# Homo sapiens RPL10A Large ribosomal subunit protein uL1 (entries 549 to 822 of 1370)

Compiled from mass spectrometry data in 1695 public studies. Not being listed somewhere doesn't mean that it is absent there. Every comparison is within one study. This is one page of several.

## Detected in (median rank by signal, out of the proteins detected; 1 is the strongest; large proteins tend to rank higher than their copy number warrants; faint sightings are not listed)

  cholangiocytes [#470 of 7500 (1 study)]
  CFPAC-1 cells [#260 of 2200 (2 studies, 190 to 320)]
  stem cell-derived islets [#370 of 4700 (1 study)]
  epidermal keratinocytes [#300 of 2900 (3 studies, 120 to 440)]
  KARPAS-45 cells [#320 of 3400 (1 study)]
  thoracic aorta [#460 of 6800 (1 study)]
  dentate gyrus [#390 of 4900 (1 study)]
  lymphoblastoid cells [#330 of 3600 (2 studies, 310 to 350)]
  pancreatic tumor epithelium [#310 of 3200 (1 study)]
  macrophages [#340 of 3600 (2 studies, 95 to 580)]
  ascending colon [#270 of 2300 (1 study)]
  bone marrow-derived mesenchymal stromal cells [#140 of 650 (1 study)]
  myoblasts (Homo sapiens with Zika virus) [#320 of 3300 (1 study)]
  regulatory T cells [#310 of 3100 (1 study)]
  HepaRG cells [#270 of 2200 (3 studies, 240 to 320)]
  Huh1 cells [#430 of 5900 (2 studies, 89 to 780)]
  SCC-25 cells [#320 of 3300 (1 study)]
  KBM-7 cells [#490 of 7500 (1 study)]
  naive pluripotent stem cells [#370 of 4300 (1 study)]
  KCNR cells [#540 of 8700 (1 study)]
  epithelial cells [#310 of 2900 (1 study)]
  esophagus [#310 of 2800 (6 studies, 80 to 570)]
  bone marrow stromal cells [#310 of 2800 (2 studies, 190 to 440)]
  lung alveoli [#240 of 1700 (1 study)]
  nasal epithelium ALI culture (Homo sapiens with Severe acute respiratory syndrome coronavirus 2) [#390 of 4300 (1 study)]
  conventional CD4+ T cells [#320 of 3000 (1 study)]
  MEG-01 cells [#500 of 7300 (2 studies, 160 to 850)]
  melanoma tumor [#310 of 2700 (1 study)]
  MO3.13 cells [#250 of 1800 (4 studies, 110 to 480)]
  lung [#330 of 3100 (11 studies, middle half 270 to 760)]
  NCI-H929 cells [#550 of 8500 (1 study)]
  SGBS preadipocytes [#300 of 2600 (1 study)]
  pleura [#450 of 5500 (1 study)]
  SNU-475 cells [#190 of 1000 (1 study)]
  Huh7 cells (Homo sapiens with Poliovirus) [#260 of 1800 (1 study)]
  WI-38 cells [#300 of 2500 (1 study)]
  lung tumor [#420 of 4700 (5 studies, 260 to 820)]
  intestinal organoid monolayers (Homo sapiens with microbial community) [#480 of 6300 (1 study)]
  NCH82 cells [#310 of 2600 (1 study)]
  1BR3-hTERT cells [#520 of 7400 (1 study)]
  metastatic tumor [#280 of 2100 (1 study)]
  nasal epithelium ALI culture [#400 of 4300 (1 study)]
  ALL-SIL cells [#350 of 3300 (1 study)]
  colorectal tumor [#390 of 4000 (5 studies, 280 to 1100)]
  C3A cells [#360 of 3400 (1 study)]
  bone marrow leukemic blasts [#290 of 2200 (1 study)]
  Capan-2 cells [#310 of 2400 (3 studies, 180 to 340)]
  mature scar [#240 of 1400 (1 study)]
  KURAMOCHI cells [#450 of 5100 (1 study)]
  HGEK-16 gingival keratinocytes (Homo sapiens with Aggregatibacter aphrophilus with Aggregatibacter actinomycetemcomitans) [#360 of 3300 (1 study)]
  monocyte-derived macrophages [#390 of 3900 (10 studies, middle half 320 to 540)]
  LNCaP-abl cells [#280 of 1900 (1 study)]
  MRC-5 cells [#380 of 3500 (3 studies, 64 to 440)]
  HCC38 cells [#200 of 960 (1 study)]
  stem cell-derived cardiomyocyte aggregates [#400 of 4000 (1 study)]
  RD cells (Homo sapiens with Enterovirus A71) [#330 of 2600 (1 study)]
  glioblastoma stem cells [#350 of 2900 (2 studies, 260 to 440)]
  LX-2 cells [#550 of 7300 (2 studies, 120 to 980)]
  menstrual blood-derived mesenchymal stem cells [#230 of 1300 (1 study)]
  craniopharyngioma [#390 of 3600 (1 study)]
  dental pulp stem cells [#430 of 4400 (1 study)]
  iPSC-derived cardiomyocyte differentiation culture [#430 of 4400 (1 study)]
  PeTa cells [#400 of 3700 (1 study)]
  MAST109 cells [#610 of 8700 (1 study)]
  LN-229 cells [#290 of 2000 (2 studies, 240 to 340)]
  CD8+ T cells [#320 of 2400 (4 studies, 220 to 340)]
  adipose-derived stem cells [#380 of 3100 (1 study)]
  HSC-6 cells [#390 of 3200 (1 study)]
  meningioma [#270 of 1600 (2 studies, 240 to 300)]
  bone marrow mesenchymal progenitor cells [#400 of 3500 (1 study)]
  brown adipocytes [#380 of 3100 (1 study)]
  pancreatic ductal adenocarcinoma cells [#260 of 1400 (1 study)]
  endothelial cells [#450 of 4300 (1 study)]
  liver [#470 of 4700 (21 studies, middle half 400 to 610)]
  CaOV3 cells [#490 of 5000 (1 study)]
  gingival fibroblasts (Homo sapiens with Human alphaherpesvirus 1) [#500 of 5200 (1 study)]
  LM2 cells [#590 of 7400 (1 study)]
  BT-474 cells [#530 of 5800 (4 studies, 310 to 590)]
  A549-hACE2 cells [#570 of 6700 (1 study)]
  tonsil [#420 of 3600 (2 studies, 330 to 510)]
  A549-hACE2 cells (Homo sapiens with Severe acute respiratory syndrome coronavirus 2) [#570 of 6700 (1 study)]
  brainstem organoids [#380 of 3000 (1 study)]
  glioblastoma [#410 of 3400 (8 studies, middle half 240 to 890)]
  SCaBER cells [#510 of 5400 (1 study)]
  monocytes (Homo sapiens with Zika virus) [#370 of 2800 (1 study)]
  MOLT-4 cells [#520 of 5600 (2 studies, 220 to 830)]
  bile duct [#370 of 2800 (2 studies)]
  DKFZ-BT66 cells [#530 of 5700 (1 study)]
  air-liquid interface bronchial epithelial cultures (Homo sapiens with Rhinovirus C) [#310 of 1900 (1 study)]
  urothelial tumoroids [#440 of 3800 (1 study)]
  adipocytes [#430 of 3700 (2 studies, 340 to 520)]
  BeWo b30 cells [#450 of 4000 (1 study)]
  honeycomb cyst airway [#420 of 3500 (1 study)]
  pancreatic tumor [#510 of 5100 (4 studies, 300 to 590)]
  urothelial tumor cells [#440 of 3700 (1 study)]
  jejunal enteroids [#590 of 6700 (1 study)]
  coronary artery endothelial cells [#450 of 3900 (4 studies, 76 to 1100)]
  ReN-derived astrocytes [#350 of 2300 (1 study)]
  embryoid bodies [#620 of 7200 (1 study)]
  glioblastoma tumor [#410 of 3100 (1 study)]
  THP-1 macrophages (Homo sapiens with Vaccinia virus) [#630 of 7200 (1 study)]
  breast lobules [#220 of 900 (1 study)]
  ovary [#450 of 3600 (2 studies, 270 to 620)]
  endometrium [#470 of 4000 (1 study)]
  iPSC-derived microglia [#520 of 4800 (4 studies, 230 to 550)]
  iPS cells [#430 of 3400 (5 studies, 200 to 550)]
  monocytes [#410 of 2900 (4 studies, 340 to 500)]
  Caki-1 cells [#360 of 2200 (3 studies, 110 to 420)]
  gastric tumor tissue [#290 of 1500 (1 study)]
  foreskin fibroblasts [#420 of 3000 (3 studies, 260 to 1000)]
  breast [#390 of 2600 (5 studies, 230 to 1100)]
  endometrial stromal cells [#270 of 1300 (1 study)]
  pancreatic neuroendocrine neoplasm [#640 of 7000 (1 study)]
  RERF-LC-KJ cells [#440 of 3300 (1 study)]
  vertebral bone marrow [#220 of 760 (1 study)]
  cartilage chondrocytes [#430 of 3100 (1 study)]
  UM-UC-3 cells [#500 of 4100 (2 studies, 160 to 840)]
  SiHa cells [#300 of 1400 (1 study)]
  Mast97 cells [#740 of 8700 (1 study)]
  hepatocytes [#470 of 3500 (7 studies, 410 to 540)]
  BJ fibroblasts [#390 of 2500 (1 study)]
  liver microtissues [#290 of 1300 (1 study)]
  EBC-1 cells [#560 of 5000 (2 studies, 180 to 940)]
  MSTO-211H spheroids [#150 of 360 (1 study)]
  epithelium overlying fibroblastic foci [#400 of 2500 (1 study)]
  interventricular septum [#590 of 5400 (1 study)]
  cardiac microtissue [#460 of 3300 (1 study)]
  glomeruli [#500 of 3800 (2 studies, 470 to 530)]
  prostate tumor xenograft [#310 of 1500 (1 study)]
  HEK293T cells (Homo sapiens with Human immunodeficiency virus 2) [#230 of 820 (1 study)]
  RC-K8 cells [#720 of 7800 (1 study)]
  peripheral blood mononuclear cells [#630 of 5900 (5 studies, 210 to 1400)]
  olfactory bulb [#480 of 3300 (1 study)]
  frontal lobe [#450 of 3000 (1 study)]
  lymph node perfusate [#320 of 1500 (1 study)]
  distal colon [#330 of 1600 (1 study)]
  myocardium [#450 of 2800 (1 study)]
  intervertebral disc [#320 of 1400 (1 study)]
  skin [#420 of 2400 (14 studies, middle half 260 to 650)]
  3D intestinal model [#280 of 1100 (1 study)]
  tumor interstitial fluid [#320 of 1400 (2 studies, 280 to 360)]
  intracellular in epithelial cells (Pseudomonas aeruginosa with Homo sapiens) [#560 of 4200 (1 study)]
  skin mast cells [#460 of 2900 (1 study)]
  adipose tissue mast cells [#470 of 3000 (1 study)]
  umbilical cord blood [#400 of 2200 (1 study)]
  bile [#390 of 2000 (2 studies, 350 to 420)]
  adrenal gland [#680 of 6300 (3 studies, 570 to 980)]
  Tig120 fibroblasts [#510 of 3500 (1 study)]
  iPSC-derived skeletal muscle cells [#300 of 1200 (1 study)]
  hepatocyte spheroids [#490 of 3200 (3 studies, 400 to 570)]
  colon mucosa [#540 of 3700 (4 studies, 300 to 1200)]
  3D intestinal model (Homo sapiens with Entamoeba histolytica) [#310 of 1200 (1 study)]
  intestinal epithelial cell monolayers [#650 of 5500 (1 study)]
  chronic lymphocytic leukemia cells [#540 of 3800 (3 studies, 380 to 630)]
  ileum [#530 of 3500 (1 study)]
  proximal colon [#350 of 1600 (1 study)]
  HCCLM3 cells [#680 of 5800 (1 study)]
  cardiac organoids [#650 of 5200 (2 studies, 630 to 660)]
  tumor-associated macrophages [#610 of 4700 (2 studies, 380 to 840)]
  HCT-15 cells [#690 of 5900 (2 studies, 120 to 1300)]
  chorionic villi [#300 of 1100 (2 studies, 280 to 330)]
  metastatic pancreatic ductal adenocarcinoma tumor [#760 of 7000 (1 study)]
  cerebral cortex [#670 of 5500 (5 studies, 580 to 1100)]
  lymph node [#410 of 2000 (1 study)]
  HEK293T cells (Homo sapiens with Human immunodeficiency virus 1) [#260 of 800 (1 study)]
  carotid atherosclerotic plaque [#500 of 3000 (2 studies, 490 to 510)]
  muscle-tendon tissue [#500 of 3000 (1 study)]
  cortical neurons [#430 of 2200 (1 study)]
  exocrine pancreas parenchyma [#460 of 2500 (1 study)]
  iPSC-derived retinal pigment epithelium [#800 of 7600 (1 study)]
  bladder cancer cell lines [#640 of 4900 (1 study)]
  temporal artery [#600 of 4200 (1 study)]
  Patu-T cells [#490 of 2800 (1 study)]
  fibroblastic foci [#420 of 2000 (2 studies, 250 to 580)]
  iPSC-derived neural cells [#850 of 8300 (1 study)]
  iPSC-derived cortical neurons [#690 of 5500 (2 studies, 360 to 1000)]
  sonicate fluid [#490 of 2700 (1 study)]
  skeletal muscle myotubes [#550 of 3400 (2 studies, 470 to 630)]
  cortical organoids [#660 of 4800 (5 studies, 420 to 1100)]
  right atrium [#690 of 5200 (2 studies, 650 to 720)]
  brainstem [#600 of 4000 (1 study)]
  pancreatic stroma [#430 of 2000 (1 study)]
  NALM-6 cells [#860 of 8100 (1 study)]
  medulloblastoma [#840 of 7700 (2 studies, 330 to 1300)]
  WM989-A6-G3 cells [#160 of 280 (1 study)]
  visceral adipose tissue [#460 of 2300 (3 studies, 430 to 500)]
  small airway [#500 of 2600 (1 study)]
  jejunal mucosa [#780 of 6400 (1 study)]
  gingiva [#370 of 1400 (1 study)]
  paraganglioma [#580 of 3500 (1 study)]
  786-O cells [#430 of 1900 (2 studies, 130 to 740)]
  ABC-1 cells [#580 of 3300 (1 study)]
  reticulocytes [#340 of 1200 (1 study)]
  iPSC-derived neuronal cells [#890 of 7600 (1 study)]
  left atrium [#740 of 5300 (1 study)]
  placental villi [#580 of 3200 (1 study)]
  hippocampal graft (Homo sapiens with Mus musculus) [#900 of 7600 (1 study)]
  Ewing sarcoma cells [#880 of 7300 (1 study)]
  gastric tumor stroma [#400 of 1500 (1 study)]
  pancreatic tumor stroma [#450 of 1900 (1 study)]
  embryo [#360 of 1200 (1 study)]
  subcutaneous adipose tissue [#580 of 3100 (4 studies, 420 to 900)]
  CD8+ T cell clones [#570 of 2800 (1 study)]
  MDA-MB-435 cells [#480 of 2000 (1 study)]
  anus [#540 of 2600 (1 study)]
  germinal vesicle oocytes [#840 of 6000 (1 study)]
  mesangial cells [#890 of 6800 (1 study)]
  nasal mucosa [#690 of 4000 (1 study)]
  tubulointerstitium [#390 of 1300 (1 study)]
  prostate [#560 of 2500 (3 studies, 100 to 740)]
  alveolar type 2 epithelial cells [#570 of 2600 (1 study)]
  synovial fibroblasts [#710 of 4100 (2 studies, 510 to 920)]
  liver spheroids [#680 of 3700 (2 studies, 560 to 800)]
  hepatic progenitor cells [#660 of 3400 (1 study)]
  acute myeloid leukemia cells [#750 of 4300 (1 study)]
  H292 cells [#470 of 1700 (1 study)]
  temporal cortex [#800 of 4800 (2 studies, 720 to 860)]
  upper respiratory tract swabs (Homo sapiens with Severe acute respiratory syndrome coronavirus 2) [#400 of 1200 (1 study)]
  alveoli [#440 of 1400 (1 study)]
  terminal ileum [#460 of 1500 (1 study)]
  colon submucosa/wall [#650 of 3000 (1 study)]
  ileal surface epithelium [#380 of 1100 (1 study)]
  urinary bladder [#650 of 3100 (2 studies, 640 to 670)]
  BT12 cells [#570 of 2400 (1 study)]
  thrombus [#570 of 2300 (1 study)]
  semen [#500 of 1800 (1 study)]
  skin dermal-epidermal junction [#360 of 920 (1 study)]
  kidney cortex [#670 of 3100 (3 studies, 190 to 880)]
  sensorimotor cortex [#680 of 3200 (1 study)]
  high-grade glioma [#710 of 3500 (2 studies, 600 to 820)]
  femoral artery [#740 of 3600 (1 study)]
  meninges [#640 of 2800 (2 studies, 420 to 860)]
  maternal-fetal contact region [#430 of 1200 (1 study)]
  appendix [#550 of 2000 (1 study)]
  midbrain organoids [#820 of 4400 (2 studies, 310 to 1300)]
  duodenum [#460 of 1300 (2 studies, 330 to 580)]
  middle temporal gyrus [#720 of 3200 (1 study)]
  retina [#800 of 4100 (2 studies, 640 to 960)]
  SNU-387 cells [#1000 of 6300 (2 studies, 97 to 1900)]
  placenta [#520 of 1600 (3 studies, 150 to 740)]
  Huh-7 Lunet cells [#670 of 2700 (1 study)]
  circulating osteoprogenitor cells [#690 of 2900 (1 study)]
  tumor [#1000 of 6200 (1 study)]
  internal thoracic artery endothelial cells [#710 of 3000 (1 study)]
  jejunal enterocytes [#1000 of 6200 (1 study)]
  medulla-derived Silk-Ovarioids [#310 of 580 (1 study)]
  HFF cells infected with parasites (Toxoplasma gondii with Homo sapiens) [#830 of 4000 (1 study)]
  retinal pigment epithelium [#1100 of 7100 (1 study)]
  placental villi (Homo sapiens with Zika virus) [#760 of 3200 (1 study)]
  vestibular schwannoma [#310 of 530 (1 study)]
  left ventricle [#960 of 5000 (5 studies, 700 to 1200)]
  1411H cells [#620 of 2100 (1 study)]
  intrahepatic cholangiocarcinoma cell lines [#710 of 2700 (1 study)]
  SCC13 cells [#910 of 4400 (1 study)]
  synovial membrane [#1200 of 7000 (1 study)]
  intestine [#680 of 2400 (2 studies, 440 to 910)]
  aortic valve [#860 of 3800 (1 study)]
  neural stem cell spheroids [#720 of 2600 (1 study)]
  kidney tubulointerstitium [#1100 of 6800 (1 study)]
  cortex-derived Silk-Ovarioids [#340 of 580 (1 study)]
  MCF7 and T47D cells [#1200 of 7400 (1 study)]
  oral squamous cell carcinoma tissue [#580 of 1700 (1 study)]
  skin-derived mast cells [#900 of 4100 (1 study)]
  brain [#1000 of 5100 (3 studies, 750 to 1300)]
  mitral valve [#780 of 3000 (1 study)]
  kidney [#810 of 3200 (7 studies, 280 to 1100)]
  cerebellum [#880 of 3700 (4 studies, 400 to 1500)]
  seminal plasma [#400 of 780 (1 study)]
  glomerulus [#620 of 1800 (5 studies, 480 to 1100)]
  skeletal muscle [#680 of 2200 (15 studies, middle half 600 to 820)]
  RMG-1 cells [#740 of 2500 (1 study)]
  cartilage [#380 of 620 (1 study)]
  blood [#880 of 3400 (1 study)]
  skeletal muscle fibers [#700 of 2200 (7 studies, 450 to 1400)]